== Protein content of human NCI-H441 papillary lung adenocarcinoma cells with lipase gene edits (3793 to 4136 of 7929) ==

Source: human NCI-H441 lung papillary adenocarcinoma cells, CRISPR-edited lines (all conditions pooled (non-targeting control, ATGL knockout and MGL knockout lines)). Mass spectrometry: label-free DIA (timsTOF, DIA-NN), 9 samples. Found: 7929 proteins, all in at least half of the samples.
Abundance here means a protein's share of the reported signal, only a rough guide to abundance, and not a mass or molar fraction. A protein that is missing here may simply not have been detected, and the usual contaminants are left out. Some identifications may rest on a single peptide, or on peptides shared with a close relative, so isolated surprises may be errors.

rank	gene	accession	name	abundance (ppm)
3793	TMEM109	Q9BVC6	Voltage-gated monoatomic cation channel TMEM109	31
3794	RBM19	Q9Y4C8	Probable RNA-binding protein 19	31
3795	UACA	Q9BZF9	Uveal autoantigen with coiled-coil domains and ankyrin repeats	31
3796	SLC35F2	Q8IXU6	Solute carrier family 35 member F2	31
3797	NFU1	Q9UMS0	NFU1 iron-sulfur cluster scaffold homolog, mitochondrial	31
3798	EML2	O95834	Echinoderm microtubule-associated protein-like 2	31
3799	CBL	P22681	E3 ubiquitin-protein ligase CBL	31
3800	GGA1	Q9UJY5	ADP-ribosylation factor-binding protein GGA1	31
3801	STRBP	Q96SI9	Spermatid perinuclear RNA-binding protein	31
3802	LSM14A	Q8ND56	Protein LSM14 homolog A	31
3803	LEO1	Q8WVC0	RNA polymerase-associated protein LEO1	31
3804	BRCC3	P46736	Lys-63-specific deubiquitinase BRCC36	31
3805	EARS2	Q5JPH6	Nondiscriminating glutamyl-tRNA synthetase EARS2, mitochondrial	31
3806	UTP25	Q68CQ4	U3 small nucleolar RNA-associated protein 25 homolog	31
3807	NFIC	P08651	Nuclear factor 1 C-type	31
3808	TRIM33	Q9UPN9	E3 ubiquitin-protein ligase TRIM33	31
3809	KIF23	Q02241	Kinesin-like protein KIF23	31
3810	NUSAP1	Q9BXS6	Nucleolar and spindle-associated protein 1	31
3811	PTCD1	O75127	Pentatricopeptide repeat-containing protein 1, mitochondrial	31
3812	MCM3AP	O60318	Germinal-center associated nuclear protein	31
3813	MYO1E	Q12965	Unconventional myosin-Ie	31
3814	SUZ12	Q15022	Polycomb protein SUZ12	31
3815	STRIP2	Q9ULQ0	Striatin-interacting protein 2	31
3816	WDR55	Q9H6Y2	WD repeat-containing protein 55	31
3817	CARS2	Q9HA77	Probable cysteine--tRNA ligase, mitochondrial	31
3818	GNG10	P50151	Guanine nucleotide-binding protein G(I)/G(S)/G(O) subunit gamma-10	31
3819	EIPR1	Q53HC9	EARP and GARP complex-interacting protein 1	31
3820	BCS1L	Q9Y276	Mitochondrial chaperone BCS1	31
3821	UBE2A	P49459	Ubiquitin-conjugating enzyme E2 A	31
3822	TMEM209	Q96SK2	Transmembrane protein 209	31
3823	IFT25	Q9Y547	Intraflagellar transport protein 25 homolog	31
3824	CTU2	Q2VPK5	Cytoplasmic tRNA 2-thiolation protein 2	31
3825	NDUFAF4	Q9P032	NADH dehydrogenase [ubiquinone] 1 alpha subcomplex assembly factor 4	31
3826	SRSF4	Q08170	Serine/arginine-rich splicing factor 4	31
3827	HMG20A	Q9NP66	High mobility group protein 20A	31
3828	DHX16	O60231	Pre-mRNA-splicing factor ATP-dependent RNA helicase DHX16	31
3829	MFSD1	Q9H3U5	Lysosomal dipeptide transporter MFSD1	31
3830	CDC42EP4	Q9H3Q1	Cdc42 effector protein 4	31
3831	MRPL48	Q96GC5	Large ribosomal subunit protein mL48	31
3832	ADH1C	P00326	Alcohol dehydrogenase 1C	31
3833	GRIPAP1	Q4V328	GRIP1-associated protein 1	31
3834	UBE2T	Q9NPD8	Ubiquitin-conjugating enzyme E2 T	31
3835	ARHGAP18	Q8N392	Rho GTPase-activating protein 18	31
3836	NAA30	Q147X3	N-alpha-acetyltransferase 30	31
3837	GCC2	Q8IWJ2	GRIP and coiled-coil domain-containing protein 2	31
3838	MPP7	Q5T2T1	MAGUK p55 subfamily member 7	31
3839	PLIN2	Q99541	Perilipin-2	31
3840	SETD1A	O15047	Histone-lysine N-methyltransferase SETD1A	31
3841	OS9	Q13438	Protein OS-9	31
3842	DDX43	Q9NXZ2	Probable ATP-dependent RNA helicase DDX43	30
3843	STX8	Q9UNK0	Syntaxin-8	30
3844	CERS2	Q96G23	Ceramide synthase 2	30
3845	IAH1	Q2TAA2	Isoamyl acetate-hydrolyzing esterase 1 homolog	30
3846	PDXP	Q96GD0	Chronophin	30
3847	CD99	P14209	CD99 antigen	30
3848	EED	O75530	Polycomb protein EED	30
3849	DNAJB4	Q9UDY4	DnaJ homolog subfamily B member 4	30
3850	GOLIM4	O00461	Golgi integral membrane protein 4	30
3851	CCDC25	Q86WR0	Coiled-coil domain-containing protein 25	30
3852	TYMS	P04818	Thymidylate synthase	30
3853	MAD1L1	Q9Y6D9	Mitotic spindle assembly checkpoint protein MAD1	30
3854	TAPBPL	Q9BX59	Tapasin-related protein	30
3855	CUX1	P39880	Homeobox protein cut-like 1	30
3856	CAMSAP3	Q9P1Y5	Calmodulin-regulated spectrin-associated protein 3	30
3857	WASH6P	Q9NQA3	WAS protein family homolog 6	30
3858	ELP1	O95163	Elongator complex protein 1	30
3859	PPP6R2	O75170	Serine/threonine-protein phosphatase 6 regulatory subunit 2	30
3860	TRMU	O75648	Mitochondrial tRNA-specific 2-thiouridylase 1	30
3861	DENND2B	P78524	DENN domain-containing protein 2B	30
3862	MSTO1	Q9BUK6	Protein misato homolog 1	30
3863	POLR2G	P62487	DNA-directed RNA polymerase II subunit RPB7	30
3864	NME4	O00746	Nucleoside diphosphate kinase, mitochondrial	30
3865	MDP1	Q86V88	Magnesium-dependent phosphatase 1	30
3866	DIS3L2	Q8IYB7	DIS3-like exonuclease 2	30
3867	WASHC4	Q2M389	WASH complex subunit 4	30
3868	C2CD5	Q86YS7	C2 domain-containing protein 5	30
3869	GCAT	O75600	2-amino-3-ketobutyrate coenzyme A ligase, mitochondrial	30
3870	YES1	P07947	Tyrosine-protein kinase Yes	30
3871	GNPTG	Q9UJJ9	N-acetylglucosamine-1-phosphotransferase subunit gamma	30
3872	DNTTIP2	Q5QJE6	Deoxynucleotidyltransferase terminal-interacting protein 2	30
3873	ESPN	B1AK53	Espin	30
3874	TSC22D4	Q9Y3Q8	TSC22 domain family protein 4	30
3875	NDC80	O14777	Kinetochore protein NDC80 homolog	30
3876	TMEM41A	Q96HV5	Transmembrane protein 41A	30
3877	FBXL20	Q96IG2	F-box/LRR-repeat protein 20	30
3878	B4GAT1	O43505	Beta-1,4-glucuronyltransferase 1	30
3879	METTL3	Q86U44	N(6)-adenosine-methyltransferase catalytic subunit METTL3	30
3880	PLA2G15	Q8NCC3	Lysosomal phospholipase A and acyltransferase	30
3881	STARD13	Q9Y3M8	StAR-related lipid transfer protein 13	30
3882	ISY1	Q9ULR0	Pre-mRNA-splicing factor ISY1 homolog	30
3883	DYNLL2	Q96FJ2	Dynein light chain 2, cytoplasmic	30
3884	YIPF4	Q9BSR8	Protein YIPF4	30
3885	LMTK2	Q8IWU2	Serine/threonine-protein kinase LMTK2	30
3886	NUDT19	A8MXV4	Acyl-coenzyme A diphosphatase NUDT19	30
3887	USP48	Q86UV5	Ubiquitin carboxyl-terminal hydrolase 48	30
3888	POLR3F	Q9H1D9	DNA-directed RNA polymerase III subunit RPC6	30
3889	GPD1L	Q8N335	Glycerol-3-phosphate dehydrogenase 1-like protein	30
3890	EP400	Q96L91	E1A-binding protein p400	30
3891	NUDT2	P50583	Bis(5'-nucleosyl)-tetraphosphatase [asymmetrical]	30
3892	AGMAT	Q9BSE5	Guanidino acid hydrolase, mitochondrial	30
3893	PIN1	Q13526	Peptidyl-prolyl cis-trans isomerase NIMA-interacting 1	30
3894	TMC4	Q7Z404	Voltage-gated chloride channel TMC4	30
3895	NBDY	A0A0U1RRE5	Negative regulator of P-body association	30
3896	METTL16	Q86W50	RNA N(6)-adenosine-methyltransferase METTL16	30
3897	PPP1R9B	Q96SB3	Neurabin-2	30
3898	NBAS	A2RRP1	NBAS subunit of NRZ tethering complex	30
3899	GEMIN4	P57678	Gem-associated protein 4	30
3900	DENND11	A4D1U4	DENN domain-containing protein 11	30
3901	DEGS1	O15121	Sphingolipid delta(4)-desaturase DES1	30
3902	RBBP5	Q15291	Retinoblastoma-binding protein 5	30
3903	THNSL1	Q8IYQ7	Threonine synthase-like 1	30
3904	RAB30	Q15771	Ras-related protein Rab-30	30
3905	RAD51C	O43502	DNA repair protein RAD51 homolog 3	30
3906	OGFOD1	Q8N543	Prolyl 3-hydroxylase OGFOD1	30
3907	SAAL1	Q96ER3	Protein SAAL1	30
3908	BABAM1	Q9NWV8	BRISC and BRCA1-A complex member 1	29
3909	UCK2	Q9BZX2	Uridine-cytidine kinase 2	29
3910	MRPS25	P82663	Small ribosomal subunit protein mS25	29
3911	WDR37	Q9Y2I8	WD repeat-containing protein 37	29
3912	CMSS1	Q9BQ75	Protein CMSS1	29
3913	INTS6	Q9UL03	Integrator complex subunit 6	29
3914	TMED8	Q6PL24	Protein TMED8	29
3915	RSL24D1	Q9UHA3	Probable ribosome biogenesis protein RLP24	29
3916	MARF1	Q9Y4F3	Meiosis regulator and mRNA stability factor 1	29
3917	GDF15	Q99988	Growth/differentiation factor 15	29
3918	DTNBP1	Q96EV8	Dysbindin	29
3919	PRCP	P42785	Lysosomal Pro-X carboxypeptidase	29
3920	USP13	Q92995	Ubiquitin carboxyl-terminal hydrolase 13	29
3921	GRHL2	Q6ISB3	Grainyhead-like protein 2 homolog	29
3922	MID1	O15344	E3 ubiquitin-protein ligase Midline-1	29
3923	MTMR3	Q13615	Phosphatidylinositol-3,5-bisphosphate 3-phosphatase MTMR3	29
3924	MED18	Q9BUE0	Mediator of RNA polymerase II transcription subunit 18	29
3925	TTC4	O95801	Tetratricopeptide repeat protein 4	29
3926	ASF1B	Q9NVP2	Histone chaperone ASF1B	29
3927	FKBP15	Q5T1M5	FK506-binding protein 15	29
3928	FARS2	O95363	Phenylalanine--tRNA ligase, mitochondrial	29
3929	USP28	Q96RU2	Ubiquitin carboxyl-terminal hydrolase 28	29
3930	CDC40	O60508	Pre-mRNA-processing factor 17	29
3931	P4HTM	Q9NXG6	Transmembrane prolyl 4-hydroxylase	29
3932	MFSD5	Q6N075	Molybdate-anion transporter	29
3933	EFCAB14	O75071	EF-hand calcium-binding domain-containing protein 14	29
3934	DSCC1	Q9BVC3	Sister chromatid cohesion protein DCC1	29
3935	PCLAF	Q15004	PCNA-associated factor	29
3936	TBC1D2	Q9BYX2	TBC1 domain family member 2A	29
3937	ANKZF1	Q9H8Y5	tRNA endonuclease ANKZF1	29
3938	PTPN2	P17706	Tyrosine-protein phosphatase non-receptor type 2	29
3939	DAG1	Q14118	Dystroglycan 1	29
3940	BTN3A3	O00478	Butyrophilin subfamily 3 member A3	29
3941	OTUD4	Q01804	OTU domain-containing protein 4	29
3942	MTUS1	Q9ULD2	Microtubule-associated tumor suppressor 1	29
3943	MED20	Q9H944	Mediator of RNA polymerase II transcription subunit 20	29
3944	NDUFB5	O43674	NADH dehydrogenase [ubiquinone] 1 beta subcomplex subunit 5, mitochondrial	29
3945	ANAPC5	Q9UJX4	Anaphase-promoting complex subunit 5	29
3946	SRBD1	Q8N5C6	S1 RNA-binding domain-containing protein 1	29
3947	VRK3	Q8IV63	Serine/threonine-protein kinase VRK3	29
3948	PTPN12	Q05209	Tyrosine-protein phosphatase non-receptor type 12	29
3949	DHX37	Q8IY37	Probable ATP-dependent RNA helicase DHX37	29
3950	CTDSPL2	Q05D32	CTD small phosphatase-like protein 2	29
3951	PRC1	O43663	Protein regulator of cytokinesis 1	29
3952	DOCK1	Q14185	Dedicator of cytokinesis protein 1	29
3953	PDS5B	Q9NTI5	Sister chromatid cohesion protein PDS5 homolog B	29
3954	RNF185	Q96GF1	E3 ubiquitin-protein ligase RNF185	29
3955	STAP2	Q9UGK3	Signal-transducing adaptor protein 2	29
3956	RTKN	Q9BST9	Rhotekin	29
3957	RAMAC	Q9BTL3	RNA guanine-N7 methyltransferase activating subunit	29
3958	POLB	P06746	DNA polymerase beta	29
3959	ITPRID2	P28290	Protein ITPRID2	29
3960	XRCC4	Q13426	DNA repair protein XRCC4	29
3961	GUSB	P08236	Beta-glucuronidase	29
3962	ORC3	Q9UBD5	Origin recognition complex subunit 3	29
3963	PTK7	Q13308	Inactive tyrosine-protein kinase 7	29
3964	RNF40	O75150	E3 ubiquitin-protein ligase BRE1B	29
3965	MPZL2	O60487	Myelin protein zero-like protein 2	28
3966	PTPRB	P23467	Receptor-type tyrosine-protein phosphatase beta	28
3967	CHML	P26374	Rab proteins geranylgeranyltransferase component A 2	28
3968	WDR26	Q9H7D7	WD repeat-containing protein 26	28
3969	UPF3B	Q9BZI7	Regulator of nonsense transcripts 3B	28
3970	ARMC1	Q9NVT9	Armadillo repeat-containing protein 1	28
3971	TCIRG1	Q13488	V-type proton ATPase 116 kDa subunit a 3	28
3972	ELMO2	Q96JJ3	Engulfment and cell motility protein 2	28
3973	INTS8	Q75QN2	Integrator complex subunit 8	28
3974	USP46	P62068	Ubiquitin carboxyl-terminal hydrolase 46	28
3975	MTOR	P42345	Serine/threonine-protein kinase mTOR	28
3976	ATP6AP2	O75787	Renin receptor	28
3977	RNASET2	O00584	Ribonuclease T2	28
3978	BSDC1	Q9NW68	BSD domain-containing protein 1	28
3979	RUSF1	Q96GQ5	RUS family member 1	28
3980	CPSF4	O95639	Cleavage and polyadenylation specificity factor subunit 4	28
3981	MT-ND5	P03915	NADH-ubiquinone oxidoreductase chain 5	28
3982	BPTF	Q12830	Nucleosome-remodeling factor subunit BPTF	28
3983	POLR3C	Q9BUI4	DNA-directed RNA polymerase III subunit RPC3	28
3984	CNOT11	Q9UKZ1	CCR4-NOT transcription complex subunit 11	28
3985	SHCBP1	Q8NEM2	SHC SH2 domain-binding protein 1	28
3986	IVD	P26440	Isovaleryl-CoA dehydrogenase, mitochondrial	28
3987	DNAJC10	Q8IXB1	DnaJ homolog subfamily C member 10	28
3988	CRAT	P43155	Carnitine O-acetyltransferase	28
3989	PLCG1	P19174	1-phosphatidylinositol 4,5-bisphosphate phosphodiesterase gamma-1	28
3990	GNAI1	P63096	Guanine nucleotide-binding protein G(i) subunit alpha-1	28
3991	POLR3D	P05423	DNA-directed RNA polymerase III subunit RPC4	28
3992	PPP1R3D	O95685	Protein phosphatase 1 regulatory subunit 3D	28
3993	FNBP1L	Q5T0N5	Formin-binding protein 1-like	28
3994	ASCC3	Q8N3C0	Activating signal cointegrator 1 complex subunit 3	28
3995	UBAC2	Q8NBM4	Ubiquitin-associated domain-containing protein 2	28
3996	DHPS	P49366	Deoxyhypusine synthase	28
3997	SNF8	Q96H20	Vacuolar-sorting protein SNF8	28
3998	WAPL	Q7Z5K2	Wings apart-like protein homolog	28
3999	ALG1	Q9BT22	Chitobiosyldiphosphodolichol beta-mannosyltransferase	28
4000	ANKRD50	Q9ULJ7	Ankyrin repeat domain-containing protein 50	28
4001	ARL15	Q9NXU5	ADP-ribosylation factor-like protein 15	28
4002	MLH1	P40692	DNA mismatch repair protein Mlh1	28
4003	AP3S2	P59780	AP-3 complex subunit sigma-2	28
4004	ALG12	Q9BV10	Dol-P-Man:Man(7)GlcNAc(2)-PP-Dol alpha-1,6-mannosyltransferase	28
4005	OXSM	Q9NWU1	3-oxoacyl-[acyl-carrier-protein] synthase, mitochondrial	28
4006	ETV6	P41212	Transcription factor ETV6	28
4007	WDR44	Q5JSH3	WD repeat-containing protein 44	28
4008	MCMBP	Q9BTE3	Mini-chromosome maintenance complex-binding protein	28
4009	NOC3L	Q8WTT2	Nucleolar complex protein 3 homolog	28
4010	ANKRD28	O15084	Serine/threonine-protein phosphatase 6 regulatory ankyrin repeat subunit A	28
4011	POLR2D	O15514	DNA-directed RNA polymerase II subunit RPB4	28
4012	CIP2A	Q8TCG1	Protein CIP2A	28
4013	INTS9	Q9NV88	Integrator complex subunit 9	28
4014	HDHD3	Q9BSH5	Haloacid dehalogenase-like hydrolase domain-containing protein 3	28
4015	FYCO1	Q9BQS8	FYVE and coiled-coil domain-containing protein 1	28
4016	TMEM156	Q8N614	Transmembrane protein 156	28
4017	PFKFB3	Q16875	6-phosphofructo-2-kinase/fructose-2,6-bisphosphatase 3	28
4018	HEXIM1	O94992	Protein HEXIM1	28
4019	PALS1	Q8N3R9	Protein PALS1	28
4020	FRMD8	Q9BZ67	FERM domain-containing protein 8	28
4021	SEC24B	O95487	Protein transport protein Sec24B	28
4022	BAZ1A	Q9NRL2	Bromodomain adjacent to zinc finger domain protein 1A	28
4023	RBIS	Q8N0T1	Ribosomal biogenesis factor	28
4024	ECSIT	Q9BQ95	Evolutionarily conserved signaling intermediate in Toll pathway, mitochondrial	28
4025	ZNF593	O00488	Zinc finger protein 593	28
4026	CWC22	Q9HCG8	Pre-mRNA-splicing factor CWC22 homolog	28
4027	CNOT8	Q9UFF9	CCR4-NOT transcription complex subunit 8	28
4028	HID1	Q8IV36	Protein HID1	28
4029	HUS1	O60921	Checkpoint protein HUS1	28
4030	GATB	O75879	Glutamyl-tRNA(Gln) amidotransferase subunit B, mitochondrial	28
4031	RNASEH2C	Q8TDP1	Ribonuclease H2 subunit C	28
4032	CHUK	O15111	Inhibitor of nuclear factor kappa-B kinase subunit alpha	28
4033	VWA8	A3KMH1	von Willebrand factor A domain-containing protein 8	28
4034	TRIM21	P19474	E3 ubiquitin-protein ligase TRIM21	28
4035	ZFP36L1	Q07352	mRNA decay activator protein ZFP36L1	28
4036	PPIL2	Q13356	RING-type E3 ubiquitin-protein ligase PPIL2	28
4037	QRICH1	Q2TAL8	Transcriptional regulator QRICH1	28
4038	FUNDC2	Q9BWH2	FUN14 domain-containing protein 2	28
4039	BUD13	Q9BRD0	BUD13 homolog	28
4040	DCAF16	Q9NXF7	DDB1- and CUL4-associated factor 16	28
4041	PRPF39	Q86UA1	Pre-mRNA-processing factor 39	28
4042	SNX4	O95219	Sorting nexin-4	28
4043	DTD1	Q8TEA8	D-aminoacyl-tRNA deacylase 1	28
4044	PHKG2	P15735	Phosphorylase b kinase gamma catalytic chain, liver/testis isoform	28
4045	CHD8	Q9HCK8	Chromodomain-helicase-DNA-binding protein 8	27
4046	RRP8	O43159	Ribosomal RNA-processing protein 8	27
4047	TRABD	Q9H4I3	TraB domain-containing protein	27
4048	CXADR	P78310	Coxsackievirus and adenovirus receptor	27
4049	ZMYND8	Q9ULU4	MYND-type zinc finger-containing chromatin reader ZMYND8	27
4050	SMARCAD1	Q9H4L7	SWI/SNF-related matrix-associated actin-dependent regulator of chromatin subfamily A containing DEAD/H box 1	27
4051	BRAT1	Q6PJG6	Integrator complex assembly factor BRAT1	27
4052	HPS6	Q86YV9	BLOC-2 complex member HPS6	27
4053	SZRD1	Q7Z422	SUZ RNA-binding domain-containing	27
4054	NFKBIB	Q15653	NF-kappa-B inhibitor beta	27
4055	PRIM1	P49642	DNA primase small subunit	27
4056	TMF1	P82094	TATA element modulatory factor	27
4057	NT5DC3	Q86UY8	5'-nucleotidase domain-containing protein 3	27
4058	RBM26	Q5T8P6	RNA-binding protein 26	27
4059	VPS11	Q9H270	Vacuolar protein sorting-associated protein 11 homolog	27
4060	TBC1D8B	Q0IIM8	TBC1 domain family member 8B	27
4061	SMG1	Q96Q15	Serine/threonine-protein kinase SMG1	27
4062	GPR89A/GPR89B	B7ZAQ6	Golgi pH regulator A	27
4063	SURF2	Q15527	Surfeit locus protein 2	27
4064	TBC1D17	Q9HA65	TBC1 domain family member 17	27
4065	EYA3	Q99504	Protein phosphatase EYA3	27
4066	RBM5	P52756	RNA-binding protein 5	27
4067	TBC1D10A	Q9BXI6	TBC1 domain family member 10A	27
4068	DNMBP	Q6XZF7	Dynamin-binding protein	27
4069	NFKBIA	P25963	NF-kappa-B inhibitor alpha	27
4070	CLN5	O75503	Bis(monoacylglycero)phosphate synthase CLN5	27
4071	CUL7	Q14999	Cullin-7	27
4072	POLE4	Q9NR33	DNA polymerase epsilon subunit 4	27
4073	NUDCD3	Q8IVD9	NudC domain-containing protein 3	27
4074	DCAKD	Q8WVC6	Dephospho-CoA kinase domain-containing protein	27
4075	GALNT4	Q8N4A0	Polypeptide N-acetylgalactosaminyltransferase 4	27
4076	LRRFIP2	Q9Y608	Leucine-rich repeat flightless-interacting protein 2	27
4077	MGAT2	Q10469	Alpha-1,6-mannosyl-glycoprotein 2-beta-N-acetylglucosaminyltransferase	27
4078	TTI2	Q6NXR4	TELO2-interacting protein 2	27
4079	MORC2	Q9Y6X9	ATPase MORC2	27
4080	COMMD8	Q9NX08	COMM domain-containing protein 8	27
4081	NDC1	Q9BTX1	Nucleoporin NDC1	27
4082	FBXO3	Q9UK99	F-box only protein 3	27
4083	SPOUT1	Q5T280	28S rRNA (uridine-N(3))-methyltransferase	27
4084	TMX4	Q9H1E5	Thioredoxin-related transmembrane protein 4	27
4085	PRKD2	Q9BZL6	Serine/threonine-protein kinase D2	27
4086	NDUFA7	O95182	NADH dehydrogenase [ubiquinone] 1 alpha subcomplex subunit 7	27
4087	PAGR1	Q9BTK6	PAXIP1-associated glutamate-rich protein 1	27
4088	RPS19BP1	Q86WX3	Active regulator of SIRT1	27
4089	SLC30A9	Q6PML9	Proton-coupled zinc antiporter SLC30A9, mitochondrial	27
4090	ELOA	Q14241	Elongin-A	27
4091	DHRS13	Q6UX07	Dehydrogenase/reductase SDR family member 13	27
4092	MNAT1	P51948	CDK-activating kinase assembly factor MAT1	27
4093	GINS1	Q14691	DNA replication complex GINS protein PSF1	27
4094	SH3GLB2	Q9NR46	Endophilin-B2	27
4095	UBE4B	O95155	Ubiquitin conjugation factor E4 B	27
4096	PEX19	P40855	Peroxisomal biogenesis factor 19	27
4097	TOR3A	Q9H497	Torsin-3A	27
4098	CRLF3	Q8IUI8	Cytokine receptor-like factor 3	27
4099	CBR4	Q8N4T8	3-oxoacyl-[acyl-carrier-protein] reductase	27
4100	NTHL1	P78549	Endonuclease III-like protein 1	27
4101	TRIOBP	Q9H2D6	TRIO and F-actin-binding protein	27
4102	SPAG7	O75391	Sperm-associated antigen 7	27
4103	C1orf52	Q8N6N3	UPF0690 protein C1orf52	27
4104	CEACAM6	P40199	Cell adhesion molecule CEACAM6	27
4105	AATF	Q9NY61	Protein AATF	27
4106	GALNT12	Q8IXK2	Polypeptide N-acetylgalactosaminyltransferase 12	27
4107	CSNK1G3	Q9Y6M4	Casein kinase I isoform gamma-3	27
4108	TIMP1	P01033	Metalloproteinase inhibitor 1	27
4109	RABL2A/RABL2B	Q9UBK7	Rab-like protein 2A	27
4110	MRPL51	Q4U2R6	Large ribosomal subunit protein mL51	27
4111	ITSN2	Q9NZM3	Intersectin-2	27
4112	GEMIN2	O14893	Gem-associated protein 2	27
4113	RAB12	Q6IQ22	Ras-related protein Rab-12	27
4114	USE1	Q9NZ43	Vesicle transport protein USE1	27
4115	SYTL2	Q9HCH5	Synaptotagmin-like protein 2	27
4116	FBXL19	Q6PCT2	F-box/LRR-repeat protein 19	26
4117	POMP	Q9Y244	Proteasome maturation protein	26
4118	BIRC5	O15392	Baculoviral IAP repeat-containing protein 5	26
4119	ZWILCH	Q9H900	Protein zwilch homolog	26
4120	BAG5	Q9UL15	BAG family molecular chaperone regulator 5	26
4121	FTL	P02792	Ferritin light chain	26
4122	GLA	P06280	Alpha-galactosidase A	26
4123	BCL9L	Q86UU0	B-cell CLL/lymphoma 9-like protein	26
4124	SLC25A12	O75746	Electrogenic aspartate/glutamate antiporter SLC25A12, mitochondrial	26
4125	MYD88	Q99836	Myeloid differentiation primary response protein MyD88	26
4126	GALNT10	Q86SR1	Polypeptide N-acetylgalactosaminyltransferase 10	26
4127	HSDL1	Q3SXM5	Inactive hydroxysteroid dehydrogenase-like protein 1	26
4128	AFG2B	Q9BVQ7	ATPase family gene 2 protein homolog B	26
4129	ALDH16A1	Q8IZ83	Aldehyde dehydrogenase family 16 member A1	26
4130	HDAC4	P56524	Histone deacetylase 4	26
4131	CEP41	Q9BYV8	Centrosomal protein of 41 kDa	26
4132	ETNK1	Q9HBU6	Ethanolamine kinase 1	26
4133	PEG10	Q86TG7	Retrotransposon-derived protein PEG10	26
4134	MT-ND4	P03905	NADH-ubiquinone oxidoreductase chain 4	26
4135	MTA3	Q9BTC8	Metastasis-associated protein MTA3	26
4136	ADNP	Q9H2P0	Activity-dependent neuroprotector homeobox protein	26